3-(3-Hydroxyphenyl)propionic acid

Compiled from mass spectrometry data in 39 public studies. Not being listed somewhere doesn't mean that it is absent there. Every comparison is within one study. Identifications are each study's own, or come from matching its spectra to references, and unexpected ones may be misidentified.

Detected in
  blood plasma (Homo sapiens)  9 studies
  feces (Homo sapiens)  5 studies
  urine (Homo sapiens)  4 studies
  blood serum (Homo sapiens)  3 studies
  blood plasma (Mus musculus)  3 studies
  blood serum (Mus musculus)  2 studies
  colon contents (Mus musculus)  2 studies
  cecal contents (Mus musculus)  2 studies
  cultured cells (Acinetobacter johnsonii)  1 study
  cultured cells (Acinetobacter radioresistens)  1 study
  colon (Canis lupus familiaris)  1 study
  rectum (Canis lupus familiaris)  1 study
  feces (Felis catus)  1 study
  blood serum (Homo sapiens with Plasmodium falciparum)  1 study
  intestinal lumen (Homo sapiens)  1 study
  stool (Homo sapiens)  1 study
  thyroid (Homo sapiens)  1 study
  kidney (Mus musculus)  1 study
  blood plasma (Mus musculus with Plasmodium chabaudi)  1 study
  cecum (Mus musculus)  1 study
  colon mucosa (Mus musculus)  1 study
  stomach contents (Mus musculus)  1 study
  rumen fluid (Ovis aries)  1 study
  blood plasma (Rattus norvegicus)  1 study
  feces (Sus scrofa with Escherichia coli)  1 study
  feces (microbial community with Canis lupus familiaris)  1 study
  feces (microbial community with Homo sapiens)  1 study

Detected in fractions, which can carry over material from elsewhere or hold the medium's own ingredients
  cultured cells, culture medium (Acinetobacter johnsonii)  1 study
  cultured cells, culture medium (Acinetobacter radioresistens)  1 study

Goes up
  cecal contents of adult male Swiss Webster mice | conventional microbiota vs germ-free | 150× (n=3)
  feces of weaned piglets | day 6 vs day -1 in sham-dosed controls | 9.1× (n=4)
  feces of adult male Swiss Webster mice | conventional microbiota vs germ-free | 54× (n=3)
  feces of infants and young children | age 24 months vs birth | 100× (n=40)
  feces of children | 14 months vs 6 months of age | 9× (n=192)

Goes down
  serum of adult male C57BL/6J mice | ozone vs air exposure, both on normal drinking water | 26× (n=8)
  caecal contents of adult male conventional C57BL/6J mice | restraint stress (collected 45 min later) vs naive | 7.5× (n=7)
  luminal contents of the cecum of C57BL/6 mice | amoxicillin vs vehicle | 140× (n=6)
  luminal contents of the colon of C57BL/6 mice | amoxicillin vs vehicle | 220× (n=5)
  luminal contents of the distal small intestine of C57BL/6 mice | amoxicillin vs vehicle | 1.9× (n=6)
  feces of healthy adult domestic shorthair cats | clindamycin with placebo (days 26-28) vs baseline | 95× (n=8)
  feces of healthy adult domestic shorthair cats | clindamycin with synbiotic (days 26-28) vs baseline | 37× (n=8)
  feces of healthy adult domestic shorthair research cats | clindamycin with placebo (end of 21-day treatment) vs baseline | 500× (n=4)
  feces of healthy adult domestic shorthair research cats | clindamycin with synbiotic (end of 21-day treatment) vs baseline | 500× (n=7)
  luminal contents of the stomach of C57BL/6 mice | amoxicillin vs vehicle | 26× (n=6)

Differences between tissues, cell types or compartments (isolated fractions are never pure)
  intestinal contents of healthy adult dogs | colon vs ileum | 4.9× higher (n=6)